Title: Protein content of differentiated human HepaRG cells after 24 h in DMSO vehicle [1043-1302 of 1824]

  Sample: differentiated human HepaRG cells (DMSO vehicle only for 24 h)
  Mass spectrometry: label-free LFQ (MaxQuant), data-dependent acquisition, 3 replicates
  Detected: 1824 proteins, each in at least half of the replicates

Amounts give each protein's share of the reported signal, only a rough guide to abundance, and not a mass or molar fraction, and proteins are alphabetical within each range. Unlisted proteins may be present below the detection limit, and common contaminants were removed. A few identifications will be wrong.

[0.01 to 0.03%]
  ABCE1, ATP-binding cassette sub-family E member 1
  ACAD9, Complex I assembly factor ACAD9, mitochondrial
  ACOT9, Acyl-coenzyme A thioesterase 9, mitochondrial
  ACSM3, Acyl-coenzyme A synthetase ACSM3, mitochondrial
  ACSS3, Acyl-CoA synthetase short-chain family member 3, mitochondrial
  ACTL8, Actin-like protein 8
  ALYREF, THO complex subunit 4
  APOOL, MICOS complex subunit MIC27
  ARF6, ADP-ribosylation factor 6
  ARL6IP5, PRA1 family protein 3
  ATP6V1E1, V-type proton ATPase subunit E 1
  BAG2, BAG family molecular chaperone regulator 2
  BCKDK, Branched-chain alpha-ketoacid dehydrogenase kinase
  BDH1, D-beta-hydroxybutyrate dehydrogenase, mitochondrial
  BLVRA, Biliverdin reductase A
  C4B/C4A, Complement C4-B
  CAND1, Cullin-associated NEDD8-dissociated protein 1
  CAPRIN1, Caprin-1
  CARS1, Cysteine--tRNA ligase, cytoplasmic
  CBR4, 3-oxoacyl-[acyl-carrier-protein] reductase
  CBS, Cystathionine beta-synthase
  CCAR2, Cell cycle and apoptosis regulator protein 2
  CCS, Copper chaperone for superoxide dismutase
  CDK5RAP3, CDK5 regulatory subunit-associated protein 3
  CLNS1A, Methylosome subunit pICln
  CLPB, Mitochondrial disaggregase
  CLTB, Clathrin light chain B
  CNP, 2',3'-cyclic-nucleotide 3'-phosphodiesterase
  COPB2, Coatomer subunit beta'
  COQ9, Ubiquinone biosynthesis protein COQ9, mitochondrial
  CPD, Carboxypeptidase D
  CRYM, Ketimine reductase mu-crystallin
  CSDE1, Cold shock domain-containing protein E1
  CSE1L, Exportin-2
  CTNNA1, Catenin alpha-1
  CYB5B, Cytochrome b5 type B
  CYCS, Cytochrome c
  CYP2C8, Cytochrome P450 2C8
  CYP4F11, Cytochrome P450 4F11
  DARS2, Aspartate--tRNA ligase, mitochondrial
  DAZAP1, DAZ-associated protein 1
  DCTN2, Dynactin subunit 2
  DDB1, DNA damage-binding protein 1
  DDX17, Probable ATP-dependent RNA helicase DDX17
  DDX19A/DDX19B, ATP-dependent RNA helicase DDX19A
  DHTKD1, 2-oxoadipate dehydrogenase complex component E1
  EDF1, Endothelial differentiation-related factor 1
  EIF2S3/EIF2S3B, Eukaryotic translation initiation factor 2 subunit 3
  EIF3H, Eukaryotic translation initiation factor 3 subunit H
  EIF4B, Eukaryotic translation initiation factor 4B
  EIF4E, Eukaryotic translation initiation factor 4E
  ELOB, Elongin-B
  ERLIN2, Erlin-2
  FAM114A1, Protein NOXP20
  FAM3C, Protein FAM3C
  FARSA, Phenylalanine--tRNA ligase alpha subunit
  FARSB, Phenylalanine--tRNA ligase beta subunit
  FECH, Ferrochelatase, mitochondrial
  FKBP4, Peptidyl-prolyl cis-trans isomerase FKBP4
  FMO5, Flavin-containing monooxygenase 5
  GALNT2, Polypeptide N-acetylgalactosaminyltransferase 2
  GALT, Galactose-1-phosphate uridylyltransferase
  GCN1, Stalled ribosome sensor GCN1
  GFM1, Elongation factor G, mitochondrial
  GFUS, GDP-L-fucose synthase
  GNG12, Guanine nucleotide-binding protein G(I)/G(S)/G(O) subunit gamma-12
  GNS, N-acetylglucosamine-6-sulfatase
  GOLGB1, Golgin subfamily B member 1
  GPD2, Glycerol-3-phosphate dehydrogenase, mitochondrial
  GSN, Gelsolin
  HEXA, Beta-hexosaminidase subunit alpha
  HKDC1, Hexokinase HKDC1
  HMGB3, High mobility group protein B3
  HMOX2, Heme oxygenase 2
  HNRNPAB, Heterogeneous nuclear ribonucleoprotein A/B
  HPGD, 15-hydroxyprostaglandin dehydrogenase [NAD(+)]
  HSPA4L, Heat shock 70 kDa protein 4L
  ILF3, Interleukin enhancer-binding factor 3
  ILK, Scaffold protein ILK
  IMPA1, Inositol monophosphatase 1
  JPT1, Jupiter microtubule associated homolog 1
  KIF5B, Kinesin-1 heavy chain
  L2HGDH, L-2-hydroxyglutarate dehydrogenase, mitochondrial
  LAMTOR3, Ragulator complex protein LAMTOR3
  LAMTOR4, Ragulator complex protein LAMTOR4
  LARS1, Leucine--tRNA ligase, cytoplasmic
  LIN7C, Protein lin-7 homolog C
  LPP, Lipoma-preferred partner
  LRRC47, Leucine-rich repeat-containing protein 47
  LYPLA1, Acyl-protein thioesterase 1
  MACROD1, ADP-ribose glycohydrolase MACROD1
  MAN2B1, Lysosomal alpha-mannosidase
  MARS2, Methionine--tRNA ligase, mitochondrial
  MAT2A, S-adenosylmethionine synthase isoform type-2
  MLEC, Malectin
  MOGS, Mannosyl-oligosaccharide glucosidase
  MRPL17, Large ribosomal subunit protein bL17m
  MRPL3, Large ribosomal subunit protein uL3m
  MRPL39, Large ribosomal subunit protein mL39
  MRPL51, Large ribosomal subunit protein mL51
  MRPS16, Small ribosomal subunit protein bS16m
  MRPS22, Small ribosomal subunit protein mS22
  MRPS23, Small ribosomal subunit protein mS23
  MRPS28, Small ribosomal subunit protein bS1m
  MRPS6, Small ribosomal subunit protein bS6m
  MT-ATP8, ATP synthase F(0) complex subunit 8
  MTAP, S-methyl-5'-thioadenosine phosphorylase
  MTARC2, Mitochondrial amidoxime reducing component 2
  MTHFS, 5-formyltetrahydrofolate cyclo-ligase
  MYG1, MYG1 exonuclease
  MYH10, Myosin-10
  MYH14, Myosin-14
  MYO1C, Unconventional myosin-Ic
  NAP1L4, Nucleosome assembly protein 1-like 4
  NAPRT, Nicotinate phosphoribosyltransferase
  NDUFA3, NADH dehydrogenase [ubiquinone] 1 alpha subcomplex subunit 3
  NDUFA6, NADH dehydrogenase [ubiquinone] 1 alpha subcomplex subunit 6
  NDUFB8, NADH dehydrogenase [ubiquinone] 1 beta subcomplex subunit 8, mitochondrial
  NDUFC2/NDUFC2-KCTD14, NADH dehydrogenase [ubiquinone] 1 subunit C2
  NDUFS4, NADH dehydrogenase [ubiquinone] iron-sulfur protein 4, mitochondrial
  NDUFV2, NADH dehydrogenase [ubiquinone] flavoprotein 2, mitochondrial
  NFS1, Cysteine desulfurase
  NIPSNAP3A, Protein NipSnap homolog 3A
  NOL3, Nucleolar protein 3
  NSFL1C, NSFL1 cofactor p47
  NUDT16, U8 snoRNA-decapping enzyme
  NUDT2, Bis(5'-nucleosyl)-tetraphosphatase [asymmetrical]
  NUDT9, ADP-ribose pyrophosphatase, mitochondrial
  OSBP, Oxysterol-binding protein 1
  PDAP1, 28 kDa heat- and acid-stable phosphoprotein
  PDCD6, Programmed cell death protein 6
  PEX19, Peroxisomal biogenesis factor 19
  PFAS, Phosphoribosylformylglycinamidine synthase
  PFDN2, Prefoldin subunit 2
  PLCXD3, PI-PLC X domain-containing protein 3
  PLIN3, Perilipin-3
  PLOD2, Procollagen-lysine,2-oxoglutarate 5-dioxygenase 2
  PMPCA, Mitochondrial-processing peptidase subunit alpha
  PMPCB, Mitochondrial-processing peptidase subunit beta
  PMVK, Phosphomevalonate kinase
  POLDIP2, Polymerase delta-interacting protein 2
  PPM1A, Protein phosphatase 1A
  PPP1CB, Serine/threonine-protein phosphatase PP1-beta catalytic subunit
  PPP5C, Serine/threonine-protein phosphatase 5
  PPT1, Palmitoyl-protein thioesterase 1
  PRKAA1, 5'-AMP-activated protein kinase catalytic subunit alpha-1
  PRMT5, Protein arginine N-methyltransferase 5
  PRPF19, Pre-mRNA-processing factor 19
  PRPS2, Ribose-phosphate pyrophosphokinase 2
  PRPSAP2, Phosphoribosyl pyrophosphate synthase-associated protein 2
  PSMD13, 26S proteasome non-ATPase regulatory subunit 13
  PSMD3, 26S proteasome non-ATPase regulatory subunit 3
  PSMD6, 26S proteasome non-ATPase regulatory subunit 6
  PSMD7, 26S proteasome non-ATPase regulatory subunit 7
  PTPN11, Tyrosine-protein phosphatase non-receptor type 11
  PURA, Transcriptional activator protein Pur-alpha
  PYGB, Glycogen phosphorylase, brain form
  QARS1, Glutamine--tRNA ligase
  RBKS, Ribokinase
  RBM3, RNA-binding protein 3
  RDH11, Retinol dehydrogenase 11
  REEP5, Receptor expression-enhancing protein 5
  RHOG, Rho-related GTP-binding protein RhoG
  RMDN1, Regulator of microtubule dynamics protein 1
  RPA3, Replication protein A 14 kDa subunit
  SAMM50, Sorting and assembly machinery component 50 homolog
  SCFD1, Sec1 family domain-containing protein 1
  SEPTIN10, Septin-10
  SERPINB6, Serpin B6
  SLC39A14, Metal cation symporter ZIP14
  SNRNP70, U1 small nuclear ribonucleoprotein 70 kDa
  SNRPF, Small nuclear ribonucleoprotein F
  SNX12, Sorting nexin-12
  SRXN1, Sulfiredoxin-1
  SSB, Lupus La protein
  SSR3, Translocon-associated protein subunit gamma
  STAT3, Signal transducer and activator of transcription 3
  SUMF2, Inactive C-alpha-formylglycine-generating enzyme 2
  SURF4, Surfeit locus protein 4
  SYNE2, Nesprin-2
  TARDBP, TAR DNA-binding protein 43
  TES, Testin
  TIMM44, Mitochondrial import inner membrane translocase subunit TIM44
  TMOD3, Tropomodulin-3
  TOMM6, Mitochondrial import receptor subunit TOM6 homolog
  TP53I3, Quinone oxidoreductase PIG3
  TPP2, Tripeptidyl-peptidase 2
  TRIM25, E3 ubiquitin/ISG15 ligase TRIM25
  TSTD1, Thiosulfate:glutathione sulfurtransferase
  TWF1, Twinfilin-1
  U2AF2, Splicing factor U2AF 65 kDa subunit
  UBE2D2/UBE2D3/UBE2D4/…, Ubiquitin-conjugating enzyme E2 D2
  UBE2M, NEDD8-conjugating enzyme Ubc12
  UBE2N, Ubiquitin-conjugating enzyme E2 N
  UBE2V2, Ubiquitin-conjugating enzyme E2 variant 2
  UBXN1, UBX domain-containing protein 1
  USP5, Ubiquitin carboxyl-terminal hydrolase 5
  VAPB, Vesicle-associated membrane protein-associated protein B/C
  YARS1, Tyrosine--tRNA ligase, cytoplasmic
  YBX1, Y-box-binding protein 1

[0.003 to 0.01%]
  ABCF1, ATP-binding cassette sub-family F member 1
  ACP2, Lysosomal acid phosphatase
  ACSL3, Fatty acid CoA ligase Acsl3
  ARL3, ADP-ribosylation factor-like protein 3
  AZGP1, Zinc-alpha-2-glycoprotein
  BPNT1, 3'(2'),5'-bisphosphate nucleotidase 1
  CAMK2D/CAMK2A/CAMK2B, Calcium/calmodulin-dependent protein kinase type II subunit delta
  CCDC124, Coiled-coil domain-containing protein 124
  CCDC25, Coiled-coil domain-containing protein 25
  CD99, CD99 antigen
  CNN2, Calponin-2
  COL6A3, Collagen alpha-3(VI) chain
  COX20, Cytochrome c oxidase assembly protein COX20, mitochondrial
  CRYL1, Lambda-crystallin homolog
  DHX9, ATP-dependent RNA helicase A
  DIAPH1, Protein diaphanous homolog 1
  DMGDH, Dimethylglycine dehydrogenase, mitochondrial
  EIF3C/EIF3CL, Eukaryotic translation initiation factor 3 subunit C
  FN3K, Fructosamine-3-kinase
  GBA1, Lysosomal acid glucosylceramidase
  GMPPB, Mannose-1-phosphate guanylyltransferase catalytic subunit beta
  GPC1, Glypican-1
  HDHD2, Haloacid dehalogenase-like hydrolase domain-containing protein 2
  HNRNPH2, Heterogeneous nuclear ribonucleoprotein H2
  HSD17B11, Estradiol 17-beta-dehydrogenase 11
  HSD17B12, Very-long-chain 3-oxoacyl-CoA reductase
  HYPK, Huntingtin-interacting protein K
  IST1, IST1 homolog
  LSM2, U6 snRNA-associated Sm-like protein LSm2
  MAIP1, m-AAA protease-interacting protein 1, mitochondrial
  MMAA, Methylmalonic aciduria type A protein, mitochondrial
  MRPL2, Large ribosomal subunit protein uL2m
  MRPL50, Large ribosomal subunit protein mL50
  MRPS11, Small ribosomal subunit protein uS11m
  MRPS35, Small ribosomal subunit protein mS35
  MRPS9, Small ribosomal subunit protein uS9m
  MVD, Diphosphomevalonate decarboxylase
  NAXD, ATP-dependent (S)-NAD(P)H-hydrate dehydratase
  NDUFAF3, NADH dehydrogenase [ubiquinone] 1 alpha subcomplex assembly factor 3
  NIPSNAP2, Protein NipSnap homolog 2
  NSDHL, Sterol-4-alpha-carboxylate 3-dehydrogenase, decarboxylating
  PPP1R7, Protein phosphatase 1 regulatory subunit 7
  PRKDC, DNA-dependent protein kinase catalytic subunit
  PSAT1, Phosphoserine aminotransferase
  PSMD5, 26S proteasome non-ATPase regulatory subunit 5
  PUF60, Poly(U)-binding-splicing factor PUF60
  S100A16, Protein S100-A16
  SCD, Stearoyl-CoA desaturase
  SHTN1, Shootin-1
  SLC25A20, Mitochondrial carnitine/acylcarnitine carrier protein
  SMS, Spermine synthase
  SNRPD1, Small nuclear ribonucleoprotein Sm D1
  SPRYD4, SPRY domain-containing protein 4
  TARS1, Threonine--tRNA ligase 1, cytoplasmic
  TFG, Protein TFG
  TJP2, Tight junction protein 2
  TTC38, Tetratricopeptide repeat protein 38
  TXNDC12, Thioredoxin domain-containing protein 12
  UBA5, Ubiquitin-like modifier-activating enzyme 5
  UROD, Uroporphyrinogen decarboxylase